GGACT, Gamma-glutamylaminecyclotransferase in Gallus gallus

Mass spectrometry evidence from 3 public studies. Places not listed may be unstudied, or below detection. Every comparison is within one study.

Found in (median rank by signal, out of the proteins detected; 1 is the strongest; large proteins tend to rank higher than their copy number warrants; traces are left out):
liver	rank 230 of 5300 (1 study)
bursa of Fabricius (Gallus gallus with Reticuloendotheliosis virus)	rank 3800 of 5600 (1 study)

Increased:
chondrogenic micromass cultures from chicken embryonic limb bud chondroprogenitor cells; day 15 vs day 1 of chondrogenic culture: 3.5× (n=3)